Title: Stat3 (Signal transducer and activator of transcription 3), Mus musculus (entries 1 to 210 of 421)

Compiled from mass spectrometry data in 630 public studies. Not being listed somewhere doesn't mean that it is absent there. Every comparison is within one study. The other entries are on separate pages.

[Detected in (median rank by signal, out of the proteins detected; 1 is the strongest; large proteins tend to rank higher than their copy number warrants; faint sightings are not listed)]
• bone marrow stromal cells: no. 16 of 800 (1 study)
• mini-oocytes: no. 200 of 6000 (1 study)
• Th2 cells: no. 380 of 7200 (2 studies, 170 to 580)
• spinal cord macrophages: no. 630 of 8400 (1 study)
• activated splenocytes: no. 500 of 5000 (1 study)
• pericytes: no. 500 of 5000 (1 study)
• activated B cells: no. 640 of 7800 (2 studies, 410 to 870)
• lymph node T cells: no. 620 of 7000 (1 study)
• germinal vesicle oocytes: no. 460 of 3800 (2 studies, 360 to 560)
• peripheral nerve: no. 420 of 2900 (1 study)
• skin fibroblasts: no. 570 of 5400 (1 study)
• cytotoxic T cells: no. 660 of 6600 (5 studies, 620 to 780)
• naive CD8+ T cells: no. 620 of 4700 (2 studies, 570 to 680)
• glomeruli: no. 900 of 9700 (1 study)
• liver endothelial cells: no. 590 of 4100 (1 study)
• activated T cells: no. 450 of 2300 (1 study)
• alveolar type 2 cells: no. 590 of 3700 (1 study)
• dorsal root ganglion: no. 860 of 7900 (3 studies, 440 to 1200)
• MII oocytes: no. 610 of 3800 (4 studies, 460 to 820)
• spleen T cells: no. 580 of 3300 (1 study)
• late 2-cell embryo: no. 720 of 5200 (2 studies, 640 to 800)
• B16-F10 cells: no. 860 of 7400 (1 study)
• full-grown oocytes: no. 570 of 3200 (2 studies, 500 to 640)
• CD8+ T cells: no. 820 of 6500 (15 studies, middle half 620 to 1100)
• kidney glomerulus: no. 960 of 8800 (1 study)
• E0771 cells: no. 800 of 6000 (1 study)
• late 1-cell embryo: no. 760 of 5200 (2 studies, 690 to 840)
• Th17 cells: no. 720 of 4600 (2 studies, 350 to 1100)
• B cells: no. 850 of 6000 (3 studies, 660 to 1100)
• marginal zone B cells: no. 770 of 4900 (1 study)
• bone marrow monocytes: no. 700 of 4100 (1 study)
• splenic marginal zone B cells: no. 770 of 4900 (1 study)
• natural killer cells: no. 750 of 4600 (2 studies, 500 to 1000)
• bone marrow neutrophils: no. 710 of 4000 (3 studies, 520 to 1200)
• splenic CD4+ T cells: no. 470 of 1700 (1 study)
• posterior presomitic mesoderm: no. 1000 of 7400 (1 study)
• lung tumor: no. 830 of 5000 (2 studies, 710 to 950)
• fibroblasts: no. 950 of 6400 (2 studies, 720 to 1200)
• naive CD4+ T cells: no. 700 of 3500 (4 studies, 550 to 930)
• cortical thymic epithelial cells: no. 650 of 2900 (1 study)
• spleen B cells: no. 930 of 5900 (2 studies, 840 to 1000)
• diaphragm: no. 950 of 6100 (1 study)
• 2-cell embryo: no. 530 of 1800 (2 studies, 490 to 560)
• ML-1 cells: no. 1000 of 7000 (1 study)
• AML cells: no. 940 of 5600 (1 study)
• tenocytes: no. 990 of 6200 (1 study)
• sciatic nerve: no. 950 of 5500 (6 studies, 360 to 1600)
• somites: no. 1100 of 7500 (1 study)
• preosteoclasts: no. 970 of 5600 (1 study)
• induced regulatory T cells: no. 800 of 3800 (1 study)
• cortical astrocytes: no. 820 of 3900 (2 studies, 730 to 900)
• 1-cell embryo: no. 590 of 2000 (2 studies, 590 to 600)
• 8-cell embryo: no. 580 of 1900 (4 studies, 480 to 940)
• 4-cell embryo: no. 550 of 1700 (4 studies, 440 to 790)
• glomerular endothelial cells: no. 850 of 4000 (1 study)
• Ba/F3 cells: no. 940 of 4900 (3 studies, 880 to 940)
• blood progenitor cells: no. 1200 of 8300 (1 study)
• forepaw: no. 800 of 3500 (1 study)
• spermatogonia: no. 1000 of 5900 (2 studies, 970 to 1100)
• T cells: no. 970 of 5100 (4 studies, 860 to 1400)
• podocytes: no. 1000 of 5500 (2 studies, 830 to 1200)
• mesangial cells: no. 830 of 3500 (1 study)
• anterior presomitic mesoderm: no. 1200 of 7500 (1 study)
• metaphase II oocytes: no. 570 of 1600 (1 study)
• TtT/GF cells: no. 630 of 2000 (1 study)
• γδT17 cells: no. 1100 of 6100 (1 study)
• forebrain: no. 1300 of 7600 (1 study)
• CD4+ T cells: no. 1200 of 6600 (8 studies, middle half 720 to 1300)
• spinal cord neural stem cells: no. 1100 of 5400 (1 study)
• oocytes: no. 780 of 2800 (6 studies, 380 to 1300)
• alveolar macrophages: no. 940 of 4000 (1 study)
• cardiomyocytes: no. 940 of 3900 (2 studies, 860 to 1000)
• thoracic aorta: no. 1300 of 7900 (1 study)
• bone marrow inflammatory monocytes: no. 1300 of 6700 (1 study)
• ileum: no. 1200 of 6100 (1 study)
• spermatocytes: no. 1300 of 7000 (1 study)
• NIH-3T3 cells: no. 1100 of 4900 (7 studies, 840 to 2200)
• paw skin: no. 1300 of 6900 (2 studies, 1200 to 1400)
• activated CD4+ T cells: no. 1100 of 4600 (2 studies, 860 to 1300)
• LM3 cells: no. 1200 of 5800 (1 study)
• cultured microglia: no. 1300 of 7000 (1 study)
• lung fibroblasts: no. 1300 of 7100 (1 study)
• distal colon: no. 1200 of 6000 (1 study)
• lineage-negative bone marrow cells: no. 1000 of 4000 (1 study)
• lung: no. 1200 of 5700 (19 studies, middle half 880 to 1400)
• colon (Mus musculus with Citrobacter rodentium): no. 1100 of 4700 (1 study)
• spleen: no. 1300 of 6300 (12 studies, middle half 820 to 1600)
• hepatocellular carcinoma tumor: no. 550 of 1100 (1 study)
• oocytes and preimplantation embryos: no. 850 of 2600 (1 study)
• proximal colon: no. 1300 of 5900 (1 study)
• pancreatic islets: no. 1300 of 5700 (6 studies, 550 to 2000)
• right atrium: no. 1300 of 5500 (2 studies, 840 to 1700)
• immortalized macrophages: no. 1200 of 4900 (1 study)
• visceral adipose tissue: no. 1600 of 8700 (1 study)
• blood myeloid cells: no. 1300 of 6000 (1 study)
• calvarial osteoblasts: no. 1200 of 4800 (1 study)
• liver sinusoidal endothelial cells: no. 1400 of 6500 (1 study)
• NCU10K cells: no. 1000 of 3600 (1 study)
• thymus: no. 1500 of 7800 (3 studies, 1300 to 1700)
• neural stem cells: no. 1100 of 4000 (3 studies, 550 to 4700)
• N9 microglia: no. 1400 of 6300 (1 study)
• peritoneal macrophages: no. 1500 of 6800 (1 study)
• left atrium: no. 1300 of 5300 (2 studies, 890 to 1700)
• peritoneal mast cells: no. 1200 of 4700 (1 study)
• synovial fluid: no. 800 of 2000 (1 study)
• lung neutrophils: no. 1100 of 4000 (2 studies, 610 to 1700)
• MutuDC cells: no. 1500 of 6400 (1 study)
• heart left ventricle: no. 1200 of 4600 (4 studies, 800 to 1500)
• bone marrow-derived macrophages: no. 1400 of 5600 (10 studies, middle half 1000 to 1800)
• gastric epithelial cells: no. 1200 of 4400 (1 study)
• heart infarct border zone: no. 1000 of 2900 (1 study)
• embryonic fibroblasts: no. 1400 of 5700 (22 studies, middle half 1000 to 1700)
• colon epithelial cells: no. 1300 of 4700 (5 studies, 980 to 2600)
• dorsal root ganglion macrophages: no. 810 of 1900 (1 study)
• lymph node fibroblastic reticular cells: no. 1000 of 2800 (1 study)
• cortical cultures: no. 1200 of 4200 (1 study)
• cortico-hippocampal neurons: no. 1200 of 3800 (1 study)
• bone marrow-derived dendritic cells: no. 1100 of 3200 (1 study)
• cecal submucosal edema: no. 870 of 2100 (1 study)
• morula: no. 1100 of 3300 (3 studies, 640 to 1700)
• IMG microglial cells: no. 1700 of 7700 (2 studies, 1500 to 1900)
• reprogrammed hepatocytes: no. 1200 of 3800 (1 study)
• NSC-34 cells: no. 1600 of 6300 (1 study)
• ear dermis: no. 880 of 2000 (1 study)
• preMegE bone marrow progenitors: no. 1300 of 4200 (1 study)
• bone marrow pro/pre-B cells: no. 1300 of 4200 (1 study)
• gastruloids: no. 1400 of 5000 (1 study)
• aorta: no. 1400 of 4400 (3 studies, 220 to 1800)
• pancreatic epithelial cells: no. 1500 of 5400 (1 study)
• peritoneal exudate cells: no. 1400 of 4700 (1 study)
• colon epithelium (Mus musculus with Citrobacter rodentium): no. 1600 of 6300 (1 study)
• colon: no. 1200 of 3400 (11 studies, middle half 1100 to 1600)
• back skin dermis: no. 910 of 1900 (1 study)
• Hoxb8-derived neutrophils: no. 1300 of 3900 (1 study)
• muscle-tendon junction: no. 1300 of 3400 (1 study)
• EpH4 cells: no. 930 of 1800 (1 study)
• spinal cord stem cell cultures: no. 1500 of 4900 (1 study)
• jejunum: no. 1900 of 7600 (2 studies, 1300 to 2500)
• cecum: no. 1400 of 4200 (1 study)
• heart: no. 1400 of 3900 (29 studies, middle half 1100 to 1800)
• hepatocytes: no. 1800 of 6600 (3 studies, 1000 to 3800)
• blastocyst: no. 1500 of 4300 (4 studies, 680 to 3000)
• liver: no. 1600 of 4800 (83 studies, middle half 1100 to 1900)
• C2C12 cells: no. 1800 of 6100 (2 studies, 1400 to 2100)
• back skin: no. 1400 of 3600 (1 study)
• kidney: no. 1800 of 5800 (20 studies, middle half 1600 to 2600)
• bone marrow: no. 1600 of 4400 (4 studies, 830 to 1700)
• nucleus pulposus: no. 1500 of 4300 (1 study)
• aortic arch: no. 970 of 1700 (1 study)
• iKras PDAC cells: no. 1700 of 5100 (1 study)
• embryonic stem cells: no. 1700 of 5000 (24 studies, middle half 1400 to 2400)
• AML12 cells: no. 1500 of 4100 (3 studies, 1500 to 3500)
• MPC3 cells: no. 1200 of 2500 (1 study)
• ovary: no. 2000 of 6900 (2 studies, 1600 to 2500)
• muscle: no. 1400 of 3500 (1 study)
• hematopoietic progenitor cells: no. 2000 of 6600 (1 study)
• leukemia stem cells: no. 1900 of 6100 (2 studies, 1300 to 2500)
• pluripotent stem cells: no. 2100 of 7000 (1 study)
• splenic red pulp macrophages: no. 2000 of 6400 (1 study)
• Hoxb8 progenitor cells: no. 1700 of 4800 (1 study)
• subcutaneous adipose tissue: no. 2000 of 6200 (2 studies, 1700 to 2300)
• cortical cultures (Mus musculus with Human alphaherpesvirus 1): no. 1600 of 4100 (1 study)
• adipose tissue: no. 2100 of 6500 (1 study)
• small intestine: no. 2000 of 6000 (2 studies, 1800 to 2200)
• suprachiasmatic nucleus: no. 1000 of 1500 (1 study)
• skin: no. 1300 of 2700 (3 studies, 1300 to 2300)
• muscle stem cells: no. 2000 of 5900 (2 studies, 1600 to 2400)
• cardiac endothelial cells: no. 1200 of 2100 (1 study)
• intestinal epithelial cells: no. 2200 of 7300 (1 study)
• epididymal white adipose tissue: no. 1900 of 5500 (4 studies, 1400 to 2600)
• thalamus: no. 2500 of 8800 (1 study)
• left ventricle: no. 1800 of 4800 (5 studies, 1400 to 2200)
• hippocampal neurons: no. 2300 of 7300 (2 studies, 1800 to 2700)
• stomach: no. 2300 of 7700 (3 studies, 1900 to 2400)
• circle of Willis: no. 1700 of 4000 (1 study)
• tendon: no. 1500 of 3000 (2 studies, 1300 to 1600)
• kidney (Mus musculus with Mouse kidney parvovirus): no. 1200 of 2100 (1 study)
• microglia: no. 2100 of 6000 (9 studies, middle half 1600 to 2800)
• macrophages: no. 2000 of 5500 (2 studies, 1600 to 2300)
• glomerulus: no. 1900 of 5100 (4 studies, 1600 to 2700)
• Hoxb8-derived macrophages: no. 1900 of 5100 (2 studies, 1400 to 2400)
• intestine: no. 2400 of 7800 (2 studies, 2200 to 2600)
• hematopoietic stem cells: no. 1100 of 1500 (3 studies, 440 to 1200)
• Pfa1 cells: no. 1700 of 4100 (1 study)
• Neuro-2a cells: no. 2300 of 6900 (3 studies, 1300 to 3300)
• large intestine: no. 2400 of 7300 (1 study)
• mammary tumor cells: no. 1500 of 2800 (2 studies, 1200 to 1700)
• GT1-7 cells: no. 1700 of 3700 (1 study)
• brain endothelial cells: no. 1800 of 4300 (5 studies, 520 to 2900)
• right ventricle: no. 2000 of 4900 (3 studies, 1200 to 2200)
• bone marrow-derived macrophages (Mus musculus with Mycobacterium avium): no. 1300 of 2100 (1 study)
• Paneth cells: no. 1900 of 4600 (1 study)
• monocytic MDSCs: no. 1200 of 1900 (1 study)
• kidney abscess (Mus musculus with Staphylococcus aureus): no. 1300 of 2100 (1 study)
• C2C12 myotubes: no. 1800 of 3700 (4 studies, 1400 to 2900)
• liver-recruited macrophages: no. 2000 of 4600 (1 study)
• lung tumor-derived cells: no. 1300 of 2000 (1 study)
• preCFU-E bone marrow progenitors: no. 2000 of 4400 (1 study)
• prefrontal cortex: no. 2100 of 5100 (3 studies, 1800 to 3000)
• hypothalamus: no. 2400 of 6300 (5 studies, 1900 to 4000)
• soleus muscle: no. 2100 of 4800 (5 studies, 1500 to 2600)
• Paneth cells (Mus musculus with Salmonella enterica): no. 2000 of 4600 (1 study)
• astrocytes: no. 2500 of 6800 (2 studies, 1800 to 3200)
• skeletal muscle: no. 1800 of 3700 (8 studies, middle half 1700 to 2700)
• lens fiber cells: no. 1500 of 2400 (1 study)
• pancreas: no. 2600 of 7000 (3 studies, 1100 to 2800)
• BV-2 cells: no. 2400 of 6200 (3 studies, 1200 to 3700)
• T-cell blasts: no. 2000 of 4100 (1 study)
• RAW264.7 cells (Mus musculus with Streptococcus suis): no. 1600 of 2800 (1 study)
• mast cells: no. 2500 of 6600 (1 study)